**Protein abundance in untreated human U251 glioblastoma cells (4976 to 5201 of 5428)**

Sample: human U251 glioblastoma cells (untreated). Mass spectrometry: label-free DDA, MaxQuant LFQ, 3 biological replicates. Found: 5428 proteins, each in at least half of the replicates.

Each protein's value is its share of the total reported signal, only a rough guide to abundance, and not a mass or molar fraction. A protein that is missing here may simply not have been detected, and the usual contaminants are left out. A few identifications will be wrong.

TUBGCP5 (Gamma-tubulin complex component 5)	4.8 ppm
CDKAL1 (Threonylcarbamoyladenosine tRNA methylthiotransferase)	4.8 ppm, found in 2 of 3
MTR (Methionine synthase)	4.8 ppm
NAA20 (N-alpha-acetyltransferase 20)	4.8 ppm, found in 2 of 3
STAMBPL1 (AMSH-like protease)	4.8 ppm
EYA4 (Protein phosphatase EYA4)	4.8 ppm
IRS2 (Insulin receptor substrate 2)	4.8 ppm
SAP30 (Histone deacetylase complex subunit SAP30)	4.8 ppm, found in 2 of 3
PRPF38B (Pre-mRNA-splicing factor 38B)	4.8 ppm, found in 2 of 3
DHX32 (Putative pre-mRNA-splicing factor ATP-dependent RNA helicase DHX32)	4.8 ppm, found in 2 of 3
LY96 (Lymphocyte antigen 96)	4.8 ppm
GPRASP2 (G-protein coupled receptor-associated sorting protein 2)	4.7 ppm
MCAT (Malonyl-CoA-acyl carrier protein transacylase, mitochondrial)	4.7 ppm
NEDD4L (E3 ubiquitin-protein ligase NEDD4-like)	4.7 ppm, found in 2 of 3
CFDP1 (Craniofacial development protein 1)	4.7 ppm, found in 2 of 3
FPGT (Fucose-1-phosphate guanylyltransferase)	4.7 ppm
UHRF2 (E3 ubiquitin-protein ligase UHRF2)	4.7 ppm, found in 2 of 3
ACYP2 (Acylphosphatase-2)	4.7 ppm, found in 2 of 3
ANK2 (Ankyrin-2)	4.7 ppm
TNFRSF12A (Tumor necrosis factor receptor superfamily member 12A)	4.7 ppm, found in 2 of 3
NFKBIE (NF-kappa-B inhibitor epsilon)	4.7 ppm, found in 2 of 3
FITM2 (Acyl-coenzyme A diphosphatase FITM2)	4.7 ppm, found in 2 of 3
ERCC1 (DNA excision repair protein ERCC-1)	4.7 ppm
WDR37 (WD repeat-containing protein 37)	4.7 ppm
CCM2 (Cerebral cavernous malformations 2 protein)	4.7 ppm
CBLL1 (E3 ubiquitin-protein ligase Hakai)	4.6 ppm
POMGNT2 (Protein O-linked-mannose beta-1,4-N-acetylglucosaminyltransferase 2)	4.6 ppm
ANAPC10 (Anaphase-promoting complex subunit 10)	4.6 ppm
SH3BP2 (SH3 domain-binding protein 2)	4.6 ppm, found in 2 of 3
FAM219A (Protein FAM219A)	4.6 ppm
FARP1 (FERM, ARHGEF and pleckstrin domain-containing protein 1)	4.6 ppm
PRRC2B (Protein PRRC2B)	4.6 ppm, found in 2 of 3
SLU7 (Pre-mRNA-splicing factor SLU7)	4.6 ppm
CACTIN (Splicing factor Cactin)	4.6 ppm
EPN2 (Epsin-2)	4.6 ppm, found in 2 of 3
NFATC2IP (NFATC2-interacting protein)	4.6 ppm
FAM20C (Extracellular serine/threonine protein kinase FAM20C)	4.6 ppm
APTX (Aprataxin)	4.6 ppm
MEST (Mesoderm-specific transcript homolog protein)	4.6 ppm, found in 2 of 3
AKAP11 (A-kinase anchor protein 11)	4.6 ppm
FUT11 (GDP-fucose protein O-fucosyltransferase 4)	4.6 ppm
BPHL (Serine hydrolase BPHL)	4.6 ppm, found in 2 of 3
PLAAT3 (Phospholipase A and acyltransferase 3)	4.5 ppm, found in 2 of 3
FBXO9 (F-box only protein 9)	4.5 ppm
ZNF22 (Zinc finger protein 22)	4.5 ppm
NAA38 (N-alpha-acetyltransferase 38, NatC auxiliary subunit)	4.5 ppm
MTERF3 (Transcription termination factor 3, mitochondrial)	4.5 ppm
TSC22D1 (TSC22 domain family protein 1)	4.5 ppm, found in 2 of 3
RFT1 (Man(5)GlcNAc(2)-PP-dolichol translocation protein RFT1)	4.5 ppm
PREX1 (Phosphatidylinositol 3,4,5-trisphosphate-dependent Rac exchanger 1 protein)	4.5 ppm, found in 2 of 3
MRS2 (Magnesium transporter MRS2 homolog, mitochondrial)	4.5 ppm
GIGYF1 (GRB10-interacting GYF protein 1)	4.5 ppm, found in 2 of 3
ETFDH (Electron transfer flavoprotein-ubiquinone oxidoreductase, mitochondrial)	4.5 ppm, found in 2 of 3
SZRD1 (SUZ RNA-binding domain-containing)	4.4 ppm, found in 2 of 3
ANKS1A (Ankyrin repeat and SAM domain-containing protein 1A)	4.4 ppm, found in 2 of 3
GK/GK3 (Glycerol kinase)	4.4 ppm
CDYL (Chromodomain Y-like protein)	4.4 ppm
TCF12 (Transcription factor 12)	4.4 ppm
RCOR1 (REST corepressor 1)	4.4 ppm
GJA1 (Gap junction alpha-1 protein)	4.4 ppm
RHBDD2 (Rhomboid domain-containing protein 2)	4.4 ppm, found in 2 of 3
CEPT1 (Choline/ethanolaminephosphotransferase 1)	4.3 ppm, found in 2 of 3
COG8 (Conserved oligomeric Golgi complex subunit 8)	4.3 ppm, found in 2 of 3
RRP8 (Ribosomal RNA-processing protein 8)	4.3 ppm
ANKRD39 (Ankyrin repeat domain-containing protein 39)	4.3 ppm
PLD2 (Phospholipase D2)	4.3 ppm
ASRGL1 (Isoaspartyl peptidase/L-asparaginase)	4.3 ppm
RNF167 (E3 ubiquitin-protein ligase RNF167)	4.3 ppm
NSUN5 (28S rRNA (cytosine-C(5))-methyltransferase)	4.3 ppm
ZNF24 (Zinc finger protein 24)	4.3 ppm
MIS12 (Protein MIS12 homolog)	4.3 ppm
BBX (HMG box transcription factor BBX)	4.3 ppm
ORC6 (Origin recognition complex subunit 6)	4.3 ppm, found in 2 of 3
SLC26A2 (Sulfate transporter)	4.3 ppm
TMEM59 (Transmembrane protein 59)	4.3 ppm
TUSC2 (Tumor suppressor candidate 2)	4.3 ppm
CDK5RAP2 (CDK5 regulatory subunit-associated protein 2)	4.3 ppm
FASTKD5 (FAST kinase domain-containing protein 5, mitochondrial)	4.3 ppm, found in 2 of 3
PAWR (PRKC apoptosis WT1 regulator protein)	4.3 ppm, found in 2 of 3
L2HGDH (L-2-hydroxyglutarate dehydrogenase, mitochondrial)	4.3 ppm
RAB27B (Ras-related protein Rab-27B)	4.3 ppm
ZNF593 (Zinc finger protein 593)	4.3 ppm, found in 2 of 3
SGTB (Small glutamine-rich tetratricopeptide repeat-containing protein beta)	4.2 ppm, found in 2 of 3
ALG11 (GDP-Man:Man(3)GlcNAc(2)-PP-Dol alpha-1,2-mannosyltransferase)	4.2 ppm
EVI2B (Protein EVI2B)	4.2 ppm
ETNK1 (Ethanolamine kinase 1)	4.2 ppm
URB2 (Unhealthy ribosome biogenesis protein 2 homolog)	4.2 ppm
UBAC1 (Ubiquitin-associated domain-containing protein 1)	4.2 ppm
ISCA1 (Iron-sulfur cluster assembly 1 homolog, mitochondrial)	4.2 ppm, found in 2 of 3
ZFAND5 (AN1-type zinc finger protein 5)	4.2 ppm
NSA2 (Ribosome biogenesis protein NSA2 homolog)	4.2 ppm, found in 2 of 3
NAA40 (N-alpha-acetyltransferase 40)	4.2 ppm
PIMREG (Protein PIMREG)	4.2 ppm, found in 2 of 3
FCGRT (IgG receptor FcRn large subunit p51)	4.2 ppm
AGO3 (Protein argonaute-3)	4.2 ppm, found in 2 of 3
SNRNP27 (U4/U6.U5 small nuclear ribonucleoprotein 27 kDa protein)	4.2 ppm
TRAPPC2B/TRAPPC2 (Trafficking protein particle complex subunit 2B)	4.2 ppm
TEAD1 (Transcriptional enhancer factor TEF-1)	4.1 ppm
KCT2 (Keratinocyte-associated transmembrane protein 2)	4.1 ppm
KCTD10 (BTB/POZ domain-containing adapter for CUL3-mediated RhoA degradation protein 3)	4.1 ppm
TMLHE (Trimethyllysine dioxygenase, mitochondrial)	4.1 ppm
POMGNT1 (Protein O-linked-mannose beta-1,2-N-acetylglucosaminyltransferase 1)	4.1 ppm, found in 2 of 3
STON2 (Stonin-2)	4.1 ppm, found in 2 of 3
TASOR2 (Protein TASOR 2)	4.1 ppm
CCDC186 (Coiled-coil domain-containing protein 186)	4.1 ppm, found in 2 of 3
PHLDA1 (Pleckstrin homology-like domain family A member 1)	4.1 ppm, found in 2 of 3
GPAT4 (Glycerol-3-phosphate acyltransferase 4)	4.1 ppm
ATAD3B (ATPase family AAA domain-containing protein 3B)	4.1 ppm
FARP2 (FERM, ARHGEF and pleckstrin domain-containing protein 2)	4.1 ppm
KIF7 (Kinesin-like protein KIF7)	4.1 ppm
SSNA1 (Microtubule nucleation factor SSNA1)	4.1 ppm
SH3BP5L (SH3 domain-binding protein 5-like)	4.1 ppm, found in 2 of 3
GPATCH4 (G patch domain-containing protein 4)	4.1 ppm, found in 2 of 3
JPT1 (Jupiter microtubule associated homolog 1)	4.1 ppm, found in 2 of 3
TXNRD2 (Thioredoxin reductase 2, mitochondrial)	4.1 ppm, found in 2 of 3
PPCDC (Phosphopantothenoylcysteine decarboxylase)	4 ppm
GATB (Glutamyl-tRNA(Gln) amidotransferase subunit B, mitochondrial)	4 ppm
TSEN15 (tRNA-splicing endonuclease subunit Sen15)	4 ppm
RIGI (Antiviral innate immune response receptor RIG-I)	4 ppm, found in 2 of 3
SDHD (Succinate dehydrogenase [ubiquinone] cytochrome b small subunit, mitochondrial)	4 ppm, found in 2 of 3
TMOD2 (Tropomodulin-2)	4 ppm
HAUS7 (HAUS augmin-like complex subunit 7)	4 ppm, found in 2 of 3
ACAD11 (Acyl-CoA dehydrogenase family member 11)	4 ppm
GALNT10 (Polypeptide N-acetylgalactosaminyltransferase 10)	4 ppm, found in 2 of 3
B4GAT1 (Beta-1,4-glucuronyltransferase 1)	4 ppm
SGCE (Epsilon-sarcoglycan)	4 ppm, found in 2 of 3
PPP2R3A (Serine/threonine-protein phosphatase 2A regulatory subunit B'' subunit alpha)	4 ppm, found in 2 of 3
ACTR5 (Actin-related protein 5)	3.9 ppm
BAK1 (Bcl-2 homologous antagonist/killer)	3.9 ppm, found in 2 of 3
SPG7 (Mitochondrial inner membrane m-AAA protease component paraplegin)	3.9 ppm, found in 2 of 3
PLCD1 (1-phosphatidylinositol 4,5-bisphosphate phosphodiesterase delta-1)	3.9 ppm
SYNJ1 (Synaptojanin-1)	3.9 ppm
GORAB (RAB6-interacting golgin)	3.9 ppm, found in 2 of 3
ACSL1 (Long-chain-fatty-acid--CoA ligase 1)	3.9 ppm
PPP1R9A (Neurabin-1)	3.9 ppm
LRP10 (Low-density lipoprotein receptor-related protein 10)	3.9 ppm
ZNRF2 (E3 ubiquitin-protein ligase ZNRF2)	3.9 ppm, found in 2 of 3
CCNH (Cyclin-H)	3.9 ppm
HELZ (Probable helicase with zinc finger domain)	3.9 ppm, found in 2 of 3
FRZB (Secreted frizzled-related protein 3)	3.9 ppm, found in 2 of 3
CST3 (Cystatin-C)	3.9 ppm, found in 2 of 3
RIN1 (Ras and Rab interactor 1)	3.9 ppm
SOS1 (Son of sevenless homolog 1)	3.8 ppm
FAAP100 (Fanconi anemia core complex-associated protein 100)	3.8 ppm, found in 2 of 3
MAPDA (N6-Methyl-AMP deaminase)	3.8 ppm
MMS22L (Protein MMS22-like)	3.8 ppm
KCNAB2 (Voltage-gated potassium channel subunit beta-2)	3.8 ppm
CCNT1 (Cyclin-T1)	3.8 ppm, found in 2 of 3
MELK (Maternal embryonic leucine zipper kinase)	3.8 ppm, found in 2 of 3
PIAS1 (E3 SUMO-protein ligase PIAS1)	3.8 ppm, found in 2 of 3
PSMG4 (Proteasome assembly chaperone 4)	3.8 ppm, found in 2 of 3
DDAH2 (Putative hydrolase DDAH2)	3.8 ppm, found in 2 of 3
MGRN1 (E3 ubiquitin-protein ligase MGRN1)	3.8 ppm, found in 2 of 3
RIOK2 (Serine/threonine-protein kinase RIO2)	3.8 ppm
RGL2 (Ral guanine nucleotide dissociation stimulator-like 2)	3.8 ppm, found in 2 of 3
RCOR3 (REST corepressor 3)	3.8 ppm, found in 2 of 3
MTPAP (Poly(A) RNA polymerase, mitochondrial)	3.8 ppm, found in 2 of 3
FBXW11 (F-box/WD repeat-containing protein 11)	3.8 ppm, found in 2 of 3
SUPT7L (STAGA complex 65 subunit gamma)	3.8 ppm
UXS1 (UDP-glucuronic acid decarboxylase 1)	3.8 ppm, found in 2 of 3
ACADS (Short-chain specific acyl-CoA dehydrogenase, mitochondrial)	3.8 ppm
RBM6 (RNA-binding protein 6)	3.8 ppm
ANAPC16 (Anaphase-promoting complex subunit 16)	3.8 ppm, found in 2 of 3
AP5Z1 (AP-5 complex subunit zeta-1)	3.7 ppm
NGLY1 (Peptide-N(4)-(N-acetyl-beta-glucosaminyl)asparagine amidase)	3.7 ppm
TBC1D22A (TBC1 domain family member 22A)	3.7 ppm, found in 2 of 3
TRIM27 (Zinc finger protein RFP)	3.7 ppm
LPGAT1 (Acyl-CoA:lysophosphatidylglycerol acyltransferase 1)	3.7 ppm
SMG5 (Nonsense-mediated mRNA decay factor SMG5)	3.7 ppm
C3orf38 (Uncharacterized protein C3orf38)	3.7 ppm, found in 2 of 3
CCDC137 (Coiled-coil domain-containing protein 137)	3.7 ppm
IFT81 (Intraflagellar transport protein 81 homolog)	3.7 ppm
ATG2A (Autophagy-related protein 2 homolog A)	3.7 ppm
NCK2 (Cytoplasmic protein NCK2)	3.7 ppm, found in 2 of 3
CHAC2 (Glutathione-specific gamma-glutamylcyclotransferase 2)	3.7 ppm, found in 2 of 3
DGLUCY (D-glutamate cyclase, mitochondrial)	3.7 ppm
RIT1 (GTP-binding protein Rit1)	3.7 ppm
EXD2 (Exonuclease 3'-5' domain-containing protein 2)	3.7 ppm, found in 2 of 3
F2R (Proteinase-activated receptor 1)	3.7 ppm
FAM241B (Protein FAM241B)	3.7 ppm, found in 2 of 3
TIMM21 (Mitochondrial import inner membrane translocase subunit Tim21)	3.6 ppm, found in 2 of 3
TRAF1 (TNF receptor-associated factor 1)	3.6 ppm
MBNL2 (Muscleblind-like protein 2)	3.6 ppm, found in 2 of 3
PGM5 (Phosphoglucomutase-like protein 5)	3.6 ppm, found in 2 of 3
SHB (SH2 domain-containing adapter protein B)	3.6 ppm
TTC38 (Tetratricopeptide repeat protein 38)	3.6 ppm
LYRM7 (Complex III assembly factor LYRM7)	3.6 ppm, found in 2 of 3
MLKL (Mixed lineage kinase domain-like protein)	3.6 ppm, found in 2 of 3
CTU2 (Cytoplasmic tRNA 2-thiolation protein 2)	3.6 ppm, found in 2 of 3
TIMM22 (Mitochondrial import inner membrane translocase subunit Tim22)	3.6 ppm, found in 2 of 3
KDM3A (Lysine-specific demethylase 3A)	3.6 ppm
RPF1 (Ribosome production factor 1)	3.6 ppm, found in 2 of 3
USP33 (Ubiquitin carboxyl-terminal hydrolase 33)	3.6 ppm, found in 2 of 3
SUFU (Suppressor of fused homolog)	3.6 ppm, found in 2 of 3
SLC39A6 (Zinc transporter ZIP6)	3.6 ppm, found in 2 of 3
WBP4 (WW domain-binding protein 4)	3.6 ppm, found in 2 of 3
CTNND2 (Catenin delta-2)	3.6 ppm, found in 2 of 3
INTS9 (Integrator complex subunit 9)	3.5 ppm, found in 2 of 3
CBX8 (Chromobox protein homolog 8)	3.5 ppm
TMEM208 (Transmembrane protein 208)	3.5 ppm, found in 2 of 3
OTUD7B (OTU domain-containing protein 7B)	3.5 ppm
SLC2A6 (Solute carrier family 2, facilitated glucose transporter member 6)	3.5 ppm
DCTN5 (Dynactin subunit 5)	3.5 ppm, found in 2 of 3
QPCTL (Glutaminyl-peptide cyclotransferase-like protein)	3.5 ppm, found in 2 of 3
RAD1 (Cell cycle checkpoint protein RAD1)	3.5 ppm
TAPT1 (Transmembrane anterior posterior transformation protein 1 homolog)	3.5 ppm, found in 2 of 3
ZNF622 (Cytoplasmic 60S subunit biogenesis factor ZNF622)	3.5 ppm, found in 2 of 3
PLEKHM2 (Pleckstrin homology domain-containing family M member 2)	3.5 ppm
RMND1 (Required for meiotic nuclear division protein 1 homolog)	3.5 ppm, found in 2 of 3
SAC3D1 (SAC3 domain-containing protein 1)	3.5 ppm, found in 2 of 3
TVP23C/TVP23B (Golgi apparatus membrane protein TVP23 homolog C)	3.5 ppm, found in 2 of 3
SLC38A3 (Sodium-coupled neutral amino acid transporter 3)	3.5 ppm, found in 2 of 3
HSD17B7 (3-keto-steroid reductase/17-beta-hydroxysteroid dehydrogenase 7)	3.5 ppm, found in 2 of 3
ALDH3B1 (Aldehyde dehydrogenase family 3 member B1)	3.5 ppm
ALG6 (Dolichyl pyrophosphate Man9GlcNAc2 alpha-1,3-glucosyltransferase)	3.4 ppm, found in 2 of 3
SETD1A (Histone-lysine N-methyltransferase SETD1A)	3.4 ppm, found in 2 of 3
TRAPPC2L (Trafficking protein particle complex subunit 2-like protein)	3.4 ppm, found in 2 of 3
PIP4P2 (Type 2 phosphatidylinositol 4,5-bisphosphate 4-phosphatase)	3.4 ppm, found in 2 of 3
AKTIP (AKT-interacting protein)	3.4 ppm, found in 2 of 3
TDP2 (Tyrosyl-DNA phosphodiesterase 2)	3.4 ppm
SFSWAP (Splicing factor, suppressor of white-apricot homolog)	3.4 ppm
CHN1 (N-chimaerin)	3.4 ppm, found in 2 of 3
CIC (Protein capicua homolog)	3.4 ppm, found in 2 of 3
STX2 (Syntaxin-2)	3.4 ppm
TAF6L (TAF6-like RNA polymerase II p300/CBP-associated factor-associated factor 65 kDa subunit 6L)	3.3 ppm, found in 2 of 3
ABCB10 (ATP-binding cassette sub-family B member 10, mitochondrial)	3.3 ppm